Homo sapiens GIMD1 GTPase IMAP family member GIMD1

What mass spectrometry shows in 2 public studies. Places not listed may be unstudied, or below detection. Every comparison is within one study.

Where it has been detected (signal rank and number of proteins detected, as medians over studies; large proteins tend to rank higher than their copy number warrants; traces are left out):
* jejunal enterocytes — rank 2800 of 6200 (1 study)
* jejunal mucosa — rank 3600 of 6400 (1 study)

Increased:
* IFN-γ (24 h) vs no IFN-γ, both with negative control siRNA — human NCI-H1944 lung adenocarcinoma cells — 1.3-fold (n=3)